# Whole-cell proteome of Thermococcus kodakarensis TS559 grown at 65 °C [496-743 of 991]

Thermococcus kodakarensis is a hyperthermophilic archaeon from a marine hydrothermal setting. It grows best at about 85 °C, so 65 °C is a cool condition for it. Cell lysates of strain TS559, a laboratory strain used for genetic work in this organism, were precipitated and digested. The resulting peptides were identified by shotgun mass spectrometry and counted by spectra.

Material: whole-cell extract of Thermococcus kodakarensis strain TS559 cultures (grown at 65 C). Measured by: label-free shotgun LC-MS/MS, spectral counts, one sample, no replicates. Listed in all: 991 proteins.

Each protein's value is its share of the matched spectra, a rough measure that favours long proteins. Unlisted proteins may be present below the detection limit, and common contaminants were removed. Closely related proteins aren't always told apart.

- TK0153 – ATP:dephospho-CoA triphosphoribosyl transferase [Q5JFJ6] | 93 ppm
- TK1376 – Uncharacterized protein [Q5JGX9] | 93 ppm
- TK0240 – Arginase [Q5JFS0] | 93 ppm
- rps27e – Small ribosomal subunit protein eS27 [Q5JE50] | 93 ppm
- TK1768 – Glycogen synthase [Q5JJ61] | 93 ppm
- TK1301 – Probable ATP-NAD kinase [Q5JGS3] | 93 ppm
- TK1026 – Geranylgeranylglyceryl phosphate synthase [Q5JDY1] | 93 ppm
- TK1313 – Translation initiation factor 2 [Q5JGR1] | 93 ppm
- TK0023 – Uncharacterized protein [Q5JED7] | 91 ppm
- tfs – Transcription factor S [Q5JF34] | 91 ppm
- rpl29 – Large ribosomal subunit protein uL29 [Q5JDH6] | 91 ppm
- TK2277 – Uncharacterized protein [Q5JDB2] | 91 ppm
- TK0589 – Uncharacterized protein [Q5JFC5] | 89 ppm
- ribK – Riboflavin kinase [Q5JGN9] | 89 ppm
- ENSEMBL:ENSBTAP00000038253 | 89 ppm
- TK0218 – Nicotinate-nucleotide pyrophosphorylase [carboxylating] [Q5JFR0] | 89 ppm
- TK0723 – Iron-molybdenum cofactor-binding protein [Q5JG74] | 89 ppm
- TK2161 – ABC-type multidrug transport system, ATPase component [Q5JHJ6] | 89 ppm
- nadE – NH(3)-dependent NAD(+) synthetase [Q5JJ65] | 87 ppm
- TK0939 – Beta-ribofuranosylaminobenzene 5'-phosphate synthase [Q5JI80] | 87 ppm
- TK0565 – PPC domain-containing protein [Q5JF66] | 87 ppm
- eif6 – Translation initiation factor 6 [Q5JGT4] | 87 ppm
- TK0704 – SAM-dependent methyltransferase, UbiE/COQ5 family [Q5JG60] | 87 ppm
- TK0138 – Uncharacterized protein [Q5JFH8] | 87 ppm
- spt5 – Transcription elongation factor Spt5 [Q5JH33] | 87 ppm
- cpkA – Carbamate kinase [Q5JHG5] | 87 ppm
- TK1917 – Predicted SAM-dependent methyltransferase [Q5JEU8] | 87 ppm
- TK0124 – Uncharacterized protein [Q5JFG0] | 85 ppm
- TK1786 – Uncharacterized protein [Q5JJ77] | 85 ppm
- TK1975 – Condensin complex subunit 1 C-terminal domain-containing protein [Q5JGB5] | 85 ppm
- TK1022 – D-aminopeptidase [Q5JDW4] | 85 ppm
- TK1297 – Nonsense-mediated mRNA decay protein NMD3 homolog [Q5JGP6] | 85 ppm
- trm1 – tRNA (guanine(26)-N(2))-dimethyltransferase [Q5JIB3] | 85 ppm
- TK1882 – DUF211 domain-containing protein [Q5JEQ3] | 83 ppm
- TK1596 – Archaeal/vacuolar-type H+-ATPase, subunit H [Q5JDS3] | 83 ppm
- TK2141 – Pantoate kinase [Q5JHF1] | 83 ppm
- TK0915 – ATPase involved in chromosome partitioning, ParA/MinD family [Q5JI70] | 83 ppm
- TK1316 – Prokaryotic stomatin [Q5JGS4] | 83 ppm
- TK1631 – Cell division protein SepF [Q5JIR9] | 80 ppm
- TK0617 – Probable Brix domain-containing ribosomal biogenesis protein [Q5JDM5] | 80 ppm
- srp19 – Signal recognition particle 19 kDa protein [Q5JGS5] | 80 ppm
- smc – Chromosome partition protein Smc [Q5JJA2] | 80 ppm
- TK1261 – Transcription regulator, ArsR family [Q5JGL7] | 80 ppm
- TK2060 – Distant homolog of phosphate transport system regulator PhoU [Q5JHX5] | 80 ppm
- TK0120 – Proline dehydrogenase, gamma subunit [Q5JFG4] | 78 ppm
- TK1046 – ABC-type uncharacterized transport system domain-containing protein [Q5JE00] | 78 ppm
- TK2198 – YjbQ family protein [Q5JHM7] | 78 ppm
- TK1087 – Ferredoxin 2 [Q5JE28] | 78 ppm
- TK1761 – Beta-glycosidase, GH1 family [Q5JDT7] | 78 ppm
- TK1609 – KaiC-like domain-containing protein [Q5JIQ6] | 76 ppm
- TK0451 – CRISPR-associated protein Csx9 [Q5JGB3] | 76 ppm
- rpo7 – DNA-directed RNA polymerase subunit Rpo7 [Q5JIY4] | 76 ppm
- TK1818 – Methyltransferase [Q5JDW1] | 76 ppm
- TK2257 – Deoxycytidylate deaminase [Q5JHS0] | 76 ppm
- Y | 75 ppm
- TK1030 – DUF2095 domain-containing protein [Q5JDX7] | 74 ppm
- TK1489 – Adenine phosphoribosyltransferase, fused to N-terminal DNA-binding domain [Q5JJD9] | 74 ppm
- TK2023 – DUF2110 family protein [Q5JDD6] | 74 ppm
- pyrF – Orotidine 5'-phosphate decarboxylase [Q5JDB0] | 74 ppm
- TK0807 – Uncharacterized protein [Q5JH73] | 74 ppm
- TK1392 – NADH oxidase [Q5JGZ8] | 74 ppm
- TK0200 – Phosphoenolpyruvate synthetase-related protein [Q5JFP5] | 74 ppm
- TK1620 – DNA helicase [Q5JIT1] | 74 ppm
- TK0461 – CRISPR-associated protein Cas5 [Q5JGA3] | 74 ppm
- TK0426 – Uncharacterized protein [Q5JD34] | 72 ppm
- TK0268 – 2-dehydro-3-deoxyphosphoheptonate aldolase [Q5JFX0] | 72 ppm
- TK1630 – Zinc finger ZPR1-type domain-containing protein [Q5JIS0] | 69 ppm
- TK1394 – Uncharacterized protein [Q5JGZ6] | 69 ppm
- TK0029 – Zinc-dependent hydrolase, glyoxylase II family [Q5JED1] | 69 ppm
- TK2173 – SHOCT domain-containing protein [Q5JHI4] | 69 ppm
- TK0404 – Uncharacterized protein [Q5JG81] | 69 ppm
- TK0563 – 6-pyruvoyl-tetrahydropterin synthase-related protein [Q5JF52] | 69 ppm
- TK1928 – 2-(3-amino-3-carboxypropyl)histidine synthase [Q5JET7] | 69 ppm
- cpgS – Cyclic 2,3-diphosphoglycerate synthetase [Q5JDW8] | 69 ppm
- TK1595 – Trk-type pottasium transport system, NAD-binding component [Q5JDS4] | 67 ppm
- TK2253 – CRISPR-associated endoribonuclease [Q5JHS4] | 67 ppm
- priL – DNA primase large subunit PriL [Q5JJ73] | 67 ppm
- TK1285 – Transcription regulator, Lrp/AsnC family [Q5JGP3] | 67 ppm
- TK0574 – Metallophosphoesterase, calcineurin superfamily [Q5JF57] | 67 ppm
- TK1646 – Uncharacterized protein [Q5JIU0] | 67 ppm
- TK1097 – Uncharacterized protein [Q5JE52] | 67 ppm
- TK0882 – N(1)-aminopropylagmatine ureohydrolase [Q5JI38] | 67 ppm
- TK1268 – Uncharacterized protein [Q5JGM6] | 65 ppm
- priS – DNA primase small subunit PriS [Q5JJ72] | 65 ppm
- TK2100 – Thioredoxin reductase [Q5JIK4] | 65 ppm
- TK2115 – molybdopterin synthase [Q5JEX4] | 65 ppm
- TK0790 – UPF0179 protein TK0790 [Q5JH90] | 65 ppm
- ubiX – Flavin prenyltransferase UbiX [Q5JD89] | 65 ppm
- TK0940 – N-glycosylase/DNA lyase [Q5JI79] | 65 ppm
- TK0062 – Hydroxide adenosyltransferase [Q5JEG3] | 65 ppm
- TK1955 – Predicted transcription regulator, Lrp/AsnC family [Q5JDN7] | 65 ppm
- TK0189 – Predicted stress-inducible protein, OsmC/Ohr family [Q5JFM5] | 63 ppm
- wtpA – Molybdate/tungstate-binding protein WtpA [Q5JEB6] | 63 ppm
- TK0160 – D-aminopeptidase [Q5JFI9] | 63 ppm
- mvk – Mevalonate kinase [Q5JJC6] | 63 ppm
- TK0126 – Predicted transcription regulator, containing DNA-binding HTH domain [Q5JFF8] | 63 ppm
- TK1785 – Probable tRNA/rRNA methyltransferase [Q5JJ78] | 63 ppm
- TK0744 – Uncharacterized protein [Q5JHC2] | 63 ppm
- TK1003 – Uncharacterized protein [Q5JIE5] | 63 ppm
- TK0122 – Proline dehydrogenase, beta subunit [Q5JFG2] | 63 ppm
- TK1660 – Uncharacterized protein [Q5JIV9] | 63 ppm
- TK0572 – Molybdate/tungstate import ATP-binding protein WtpC [Q5JF59] | 63 ppm
- nep1 – Ribosomal RNA small subunit methyltransferase Nep1 [Q5JI44] | 63 ppm
- atpD – A-type ATP synthase subunit D [Q5JIR1] | 63 ppm
- tfe – Transcription factor E [Q5JDD5] | 63 ppm
- rpiA – Ribose-5-phosphate isomerase A [Q5JH26] | 61 ppm
- TK1473 – Isopentenyl phosphate kinase [Q5JJC7] | 61 ppm
- TK2029 – ADP-dependent ribose-1-phosphate kinase [Q5JDG9] | 61 ppm
- TK0442 – Uncharacterized protein [Q5JD47] | 61 ppm
- TK1911 – Uncharacterized protein [Q5JES2] | 61 ppm
- trpB1 – Tryptophan synthase beta chain 1 [Q9YGB0] | 61 ppm
- TK0238 – Carbon-nitrogen hydrolase [Q5JFS2] | 61 ppm
- TK1257 – RNA-binding protein, containing THUMP domain [Q5JGM1] | 61 ppm
- TK1960 – Replication factor A complex, RPA14 subunit [Q5JDN2] | 61 ppm
- TK1778 – Predicted hydrolase, metallo-beta-lactamase superfamily [Q5JJ51] | 61 ppm
- TK2098 – Predicted ATPase, AAA superfamily [Q5JIK6] | 59 ppm
- TK0320 – DUF72 domain-containing protein [Q5JG12] | 59 ppm
- TK0328 – Methylmalonyl-CoA mutase, C-terminus of large subunit [Q5JG04] | 59 ppm
- TK0477 – Glyceraldehyde 3-phosphate phosphatase [Q5JD61] | 59 ppm
- TK1556 – ATPase, PP-loop superfamily [Q5JIM8] | 59 ppm
- TK0166 – Uncharacterized protein [Q5JFL5] | 56 ppm
- TK0206 – Uncharacterized protein [Q5JFN9] | 56 ppm
- TK1315 – 3'-phosphoadenosine 5'-phosphosulfate reductase, fused to RNA-binding PUA and 4Fe-4S binding domains [Q5JGQ9] | 56 ppm
- TK2226 – Uncharacterized protein [Q5JHN4] | 56 ppm
- TK1611 – Predicted metal-dependent hydrolase [Q5JIQ4] | 56 ppm
- TK0179 – Uncharacterized protein [Q5JFK2] | 56 ppm
- TK1456 – Probable phosphate transport system regulator, fused to TrkA-C domain [Q5JH41] | 56 ppm
- TK0452 – CRISPR-associated protein Cas5 [Q5JGB2] | 56 ppm
- TK0815 – Peroxiredoxin, AhpC/TSA family [Q5JHZ6] | 56 ppm
- flaB5 – Flagellin B5 [Q9V2W7] | 54 ppm
- TK0557 – Nucleoside-triphosphatase THEP1 [Q5JF42] | 54 ppm
- TK1131 – 2-oxoacid: ferredoxin oxidoreductase, delta subunit [Q5JE84] | 54 ppm
- nth – Endonuclease III [Q5JE74] | 54 ppm
- TK1650 – nicotinamidase [Q5JIT6] | 54 ppm
- TK2165 – Uncharacterized protein [Q5JHJ2] | 54 ppm
- TK1843 – Cytidine kinase [Q5JEK6] | 54 ppm
- TK1045 – Cobalamin adenosyltransferase [Q5JE01] | 54 ppm
- cobQ – Probable cobyric acid synthase [O33475] | 54 ppm
- TK0012 – GTP-binding protein [Q5JEB9] | 54 ppm
- TK2245 – Transcription regulator, SpoVT/AbrB family, containing PhoU domain [Q5JHT2] | 54 ppm
- rpl39e – Large ribosomal subunit protein eL39 [Q5JGT6] | 54 ppm
- TK0668 – PRC-barrel domain-containing protein [Q5JEY3] | 54 ppm
- TK0360 – tRNA/rRNA cytosine-C5-methylase, NOL1/NOP2/Sun family [Q5JCY9] | 52 ppm
- TK1612 – Glutamate synthase beta chain-related oxidoreductase, containing 2Fe-2S and 4Fe-4S clusters [Q5JIQ3] | 52 ppm
- TK1435 – Nitrogen regulatory protein P-II [Q5JDJ8] | 52 ppm
- TK0708 – ABC-type iron(III)-siderophore transport system, ATPase component [Q5JG56] | 52 ppm
- pyrI – Aspartate carbamoyltransferase regulatory chain [Q5JHN0] | 52 ppm
- TK1657 – Uncharacterized protein [Q5JIW3] | 52 ppm
- TK1549 – Predicetd ATPase [Q5JDI3] | 52 ppm
- atpF – A-type ATP synthase subunit F [Q5JIR4] | 52 ppm
- TK1295 – Predicted thiol protease [Q5JGP8] | 52 ppm
- trpA – Tryptophan synthase alpha chain [Q9YGA9] | 52 ppm
- TK1534 – Protein translation factor SUI1 homolog [Q5JDH7] | 52 ppm
- TK2016 – Iron-molybdenum cofactor-binding protein [Q5JDE3] | 50 ppm
- TK1021 – Helicase-associated endonuclease for fork-structured DNA [Q5JJ98] | 50 ppm
- TK0067 – Nicotinamide-nucleotide adenylyltransferase [Q5JEF8] | 50 ppm
- TK1929 – Uncharacterized protein [Q5JET6] | 50 ppm
- TK0541 – Molybdenum cofactor biosynthesis protein MoeA [Q5JF26] | 50 ppm
- glkA – ADP-dependent glucose/glucosamine kinase [Q5JE39] | 50 ppm
- TK1572 – NGG1p interacting factor 3 homolog [Q5JIP5] | 50 ppm
- TK1545 – ATP-dependent DNA ligase [Q5JDI7] | 50 ppm
- TK0873 – Uncharacterized protein [Q5JI14] | 50 ppm
- TK0297 – L-aspartate oxidase [Q5JFX8] | 50 ppm
- TK0646 – Uncharacterized protein [Q5JF81] | 50 ppm
- TK2304 – tRNA/rRNA cytosine-C5-methylase, NOL1/NOP2/Sun family, fused to N-terminal NusB regulator domain [Q5JDB4] | 50 ppm
- TK2094 – Rubrerythrin-related protein [Q5JIL0] | 50 ppm
- TK0645 – Predicted phosphohydrolase, DHH family [Q5JF82] | 48 ppm
- TK1048 – ATPase, RecA superfamily [Q5JDZ8] | 48 ppm
- TK2203 – Extradiol ring-cleavage dioxygenase class III enzyme subunit B domain-containing protein [Q5JHM2] | 48 ppm
- TK0033 – Uncharacterized protein [Q5JEC7] | 48 ppm
- TK0174 – Protein TK0174 [Q5JFK7] | 48 ppm
- TK1269 – Predicted phosphoesterase, DHH family, fused to NAD-binding TrkA-N domain [Q5JGP2] | 48 ppm
- polB – DNA polymerase II small subunit [Q5JET1] | 48 ppm
- TK0515 – Uncharacterized protein [Q5JF19] | 48 ppm
- TK0205 – KaiC-like domain-containing protein [Q5JFP0] | 48 ppm
- TK2118 – Molybdopterin converting factor, subunit 1 [Q5JEX1] | 48 ppm
- TK2281 – ABC-type multidrug transport system, ATPase component [Q5JDA7] | 48 ppm
- TK2248 – Biotin synthase-related protein, radical SAM superfamily [Q5JHS9] | 48 ppm
- TK0030 – Cyclase-related protein [Q5JED0] | 48 ppm
- TK2110 – Transcription regulator, Lrp/AsnC family [Q5JEV2] | 46 ppm
- TK0182 – TIGR00266 family protein [Q5JFN2] | 46 ppm
- TK0022 – Zinc-ribbon domain-containing protein [Q5JEA9] | 46 ppm
- acyP – Acylphosphatase [Q5JDG7] | 46 ppm
- TK1834 – Uncharacterized protein [Q5JEL6] | 46 ppm
- csl4 – Exosome complex component Csl4 [Q5JE86] | 46 ppm
- TK0134 – Probable acetylpolyamine aminohydrolase, histon deacetylase family [Q5JFI2] | 46 ppm
- eif1a – Translation initiation factor 1A [Q5JH78] | 46 ppm
- TK1115 – 26S proteasome regulatory subunit Rpn7 N-terminal domain-containing protein [Q5JE69] | 46 ppm
- TK0284 – NAD(P)H-flavin oxidoreductase [Q5JFV4] | 46 ppm
- TK0907 – DNA-binding protein translin homolog [Q5JI46] | 43 ppm
- TK0942 – ABC-type multidrug transport system, ATPase component [Q5JIB0] | 43 ppm
- TK1480 – Uncharacterized protein [Q5JJC0] | 43 ppm
- TK1457 – Probable phosphate transport system regulator, fused to TrkA-C domain [Q5JH40] | 43 ppm
- TK0794 – 5-methylcytosine restriction system, catalytic subunit [Q5JH86] | 43 ppm
- TK1328 – tRNA (1-methyladenosine) methyltransferase [Q5JGS7] | 43 ppm
- mutS2 – DNA-binding protein MutS2 [Q5JEZ3] | 43 ppm
- rps27ae – Small ribosomal subunit protein eS31 [Q5JIY9] | 43 ppm
- TK2053 – ABC-type multidrug transport system, ATPase component [Q5JDQ2] | 43 ppm
- TK1605 – Hydrolase, metallo-beta-lactamase superfamily [Q5JIR0] | 43 ppm
- TK1241 – HEAT repeat domain-containing protein [Q5JGK4] | 43 ppm
- TK2159 – Predicted oxidoreductase [Q5JHG4] | 43 ppm
- queC – 7-cyano-7-deazaguanine synthase [Q5JHU5] | 41 ppm
- dacZ – Diadenylate cyclase [Q5JD88] | 41 ppm
- TK1956 – Polyribonucleotide 5'-hydroxyl-kinase TK1956 [Q5JDN6] | 41 ppm
- rpo10 – DNA-directed RNA polymerase subunit Rpo10 [Q5JJC9] | 41 ppm
- TK2030 – Uncharacterized protein [Q5JDG8] | 41 ppm
- TK1613 – NADH:ubiquinone oxidoreductase, NADH-binding subunit F [Q5JIQ2] | 41 ppm
- TK0947 – Gamma-soluble NSF attachment protein [Q5JIA5] | 41 ppm
- TK0564 – Uncharacterized protein [Q5JF67] | 41 ppm
- TK1464 – Methyltransferase [Q5JH62] | 41 ppm
- TK1252 – SsDNA-specific exonuclease [Q5JGL0] | 41 ppm
- TK2197 – Predicted transcription regulator, fused to C-terminal uncharacterized domain [Q5JHM8] | 41 ppm
- TK2286 – snoRNP component, Gar1 homolog [Q5JDA2] | 39 ppm
- TK0380 – Damage-control phosphatase ARMT1-like metal-binding domain-containing protein [Q5JD01] | 39 ppm
- TK1217 – Membrane bound hydrogenase, NiFe-hydrogenase small subunit [Q5JGG0] | 39 ppm
- pan – Proteasome-activating nucleotidase [Q5JHS5] | 39 ppm
- TK0111 – Double zinc ribbon protein TK0111 [Q5JFE2] | 39 ppm
- dys – Probable deoxyhypusine synthase [Q5JEY0] | 39 ppm
- TK1677 – Short-chain alcohol dehydrogenase [Q5JIX4] | 39 ppm
- TK1652 – Predicted thioesterase [Q5JIT4] | 37 ppm
- TK0479 – D-glutamate cyclase-like C-terminal domain-containing protein [Q5JD59] | 37 ppm
- TK2272 – ATPase involved in chromosome partitioning, ParA/MinD family, Soj homolog [Q5JHT6] | 37 ppm
- TK1968 – 2-dehydropantoate 2-reductase [Q5JGC2] | 37 ppm
- TK1855 – DUF515 domain-containing protein [Q5JEM8] | 37 ppm
- TK1716 – Cytidylyltransferase [Q5JJ28] | 37 ppm
- TK1617 – Uncharacterized protein [Q5JIS9] | 37 ppm
- TK0370 – NAD(P)H-flavin oxidoreductase [Q5JCX9] | 37 ppm
- thyX – Flavin-dependent thymidylate synthase [Q5JI17] | 37 ppm
- TK0437 – Uncharacterized protein [Q5JD53] | 37 ppm
- atpC – A-type ATP synthase subunit C [Q5JDR9] | 37 ppm
- TK0894 – Uncharacterized protein [Q5JI59] | 37 ppm
- TK0203 – ATP-grasp domain-containing protein [Q5JFP2] | 35 ppm
- TK1766 – Radical SAM core domain-containing protein [Q5JJ63] | 35 ppm
- TK0994 – Arsenical pump-driving ATPase [Q5JIF4] | 35 ppm
- TK0478 – Uncharacterized protein [Q5JD60] | 35 ppm
- TK0338 – Putative adenylate kinase [Q5JG26] | 35 ppm
- ribL – FAD synthase [Q5JHT4] | 35 ppm
- TK1802 – ABC-type dipeptide/oligopeptide transport system, permease component [Q5JJ94] | 35 ppm
- moaC – Probable cyclic pyranopterin monophosphate synthase [Q5JCX1] | 35 ppm
- TK0651 – NAD(P)-dependent dyhydrogenase, Gfo/Idh/MocA family [Q5JF76] | 35 ppm
- purC – Phosphoribosylaminoimidazole-succinocarboxamide synthase [Q5JFN5] | 35 ppm
- TK0887 – Phosphohydrolase, PHP family [Q5JI33] | 35 ppm
- TK0026 – Probable phosphoglycolate phosphatase, HAD superfamily [Q5JED4] | 35 ppm
- TK2220 – Archaeal ATPase [Q5JHP0] | 35 ppm
- TK0968 – Predicted hydrolase, HAD superfamily [Q5JIB5] | 35 ppm
- TK1135 – Archaeosine synthase subunit beta [Q5JE80] | 35 ppm
- TK1950 – Uncharacterized protein [Q5JDK9] | 33 ppm
- TK0013 – Uncharacterized protein [Q5JEB8] | 33 ppm